(1 of 90) PF00076 - RNA recognition motif. (a.k.a. RRM, RBD, or RNP domain) (RRM_1) (CHLRE_12g499750v5), Chlamydomonas reinhardtii

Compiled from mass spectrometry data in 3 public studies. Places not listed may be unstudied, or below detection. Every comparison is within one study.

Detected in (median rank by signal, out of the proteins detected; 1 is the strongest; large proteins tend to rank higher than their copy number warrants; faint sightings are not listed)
- cultured cells [no. 3600 of 9200 (2 studies, 2400 to 4800)]

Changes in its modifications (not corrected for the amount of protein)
- S585 phosphorylation (CHLRE_12g499750v5): Chlamydomonas reinhardtii cells grown photoautotrophically in TP medium (strains CC-124, CC-125 and CC-4375 IFT46::YFP); high light for 24 h vs normal light: 1.7x higher (n=12)
- S587 phosphorylation (CHLRE_12g499750v5): Chlamydomonas reinhardtii cells grown photoautotrophically in TP medium (strains CC-124, CC-125 and CC-4375 IFT46::YFP); high light for 24 h vs normal light: 2.2x higher (n=12)
- S717 phosphorylation (CHLRE_12g499750v5): Chlamydomonas reinhardtii cells grown photoautotrophically in TP medium (strains CC-124, CC-125 and CC-4375 IFT46::YFP); high light for 24 h vs normal light: 2.5x higher (n=12)